MIC10, MICOS complex subunit MIC10, Saccharomyces cerevisiae [Q96VH5]

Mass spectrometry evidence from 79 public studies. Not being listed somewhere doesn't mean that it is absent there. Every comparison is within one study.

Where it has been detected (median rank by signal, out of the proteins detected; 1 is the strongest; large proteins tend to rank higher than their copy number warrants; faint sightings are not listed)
meiotic cells | #760 of 2600 (1 study)
colonies | #1100 of 2500 (1 study)
cultured cells | #1300 of 3300 (61 studies, middle half 900 to 1600)

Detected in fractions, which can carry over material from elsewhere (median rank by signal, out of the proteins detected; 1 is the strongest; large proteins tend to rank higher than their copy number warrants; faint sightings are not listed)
cultured cells, mitochondria | #200 of 2700 (6 studies, 89 to 770)
cultured cells, carbonate-washed membranes | #300 of 2900 (1 study)
cultured cells, vacuolar membrane | #400 of 2600 (1 study)
cultured cells, nucleus | #460 of 3300 (1 study)
cultured cells, crude membranes | #650 of 3500 (1 study)
cultured cells, insoluble fraction | #790 of 3200 (1 study)

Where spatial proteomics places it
mitochondrion | yeast cells

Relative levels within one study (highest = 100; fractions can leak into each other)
fractions of cultured cells: carbonate-washed membranes 100, ER membranes, Rtn1 immunoisolation 84, crude membranes 53, whole 31
fractions of cultured cells: 3,000 g pellet 100, 1,000 g pellet 77, 6,000 g pellet 36

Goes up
BY4741 yeast cells; NatB catalytic subunit (naa20) knockout vs wild type, both in synthetic complete medium at 30 °C: 1.7x (n=4)
Saccharomyces cerevisiae cells; ethanol vs glucose as carbon source, wild type: 4.6x (n=4)
whole cells of Saccharomyces cerevisiae strain BY4741; oleate vs glucose as carbon source: 2.3x (n=4)

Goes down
Saccharomyces cerevisiae chemostat cultures at dilution rate 0.2 per hour; nitrogen limitation (C/N 30) vs carbon limitation: 1.7x (n=2)
Saccharomyces cerevisiae chemostat cultures at dilution rate 0.2 per hour; nitrogen limitation (C/N 50) vs carbon limitation: 2.3x (n=2)
Saccharomyces cerevisiae cells; 2 h recovery vs YPE growth, wild type: 1.6x (n=3)
Saccharomyces cerevisiae BY4741 yeast cells; spe1 deletion vs wild type, both under 6 h nitrogen starvation: 1.5x (n=4)

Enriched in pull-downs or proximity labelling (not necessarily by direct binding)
anti-V5 pull-downs of V5-Pdr3 from W303 yeast cells vs anti-V5 pull-downs from W303 yeast cells (no V5 tag control); V5-Pdr3 pull-down vs untagged control, both under import stress: 4.8x (n=2)
Protein A affinity purifications from Saccharomyces cerevisiae mitochondria; Mic60-PA pull-down vs untagged wild-type control: 110x (n=4)
Psd1-His containing complexes from mitochondria of Saccharomyces cerevisiae; Psd1-His vs untagged wild type: 5.2x (n=4)
streptavidin pull-downs of biotinylated proteins from isolated mitochondria of Saccharomyces cerevisiae; intermembrane space APEX vs no APEX, wild type: quantified only in WT IMS-APEX (n=4)
anti-HA immunoprecipitates from isolated mitochondria of Saccharomyces cerevisiae; Aim11-HA pull-down vs empty vector: 7.8x (n=2)

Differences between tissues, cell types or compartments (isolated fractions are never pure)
Saccharomyces cerevisiae cells expressing Elo3 bait grown in SCD complete medium; Elo3-isolated ER membranes vs whole cell lysate: 6.1x higher (n=3)
Saccharomyces cerevisiae cells expressing Rtn1 bait grown in SCD complete medium; Rtn1-isolated ER membranes vs whole cell lysate: 5.3x higher (n=3)

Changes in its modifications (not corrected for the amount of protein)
S2 phosphorylation (Q96VH5): Saccharomyces cerevisiae wild-type cells grown in synthetic dextrose complete medium; nitrogen starvation vs exponential growth, wild type: 2.2x lower (n=6)
T14 phosphorylation (Q96VH5): Saccharomyces cerevisiae cells grown in synthetic dextrose complete medium; rim15 deletion vs wild type, both treated with rapamycin for 1 h: 3.3x lower (n=3)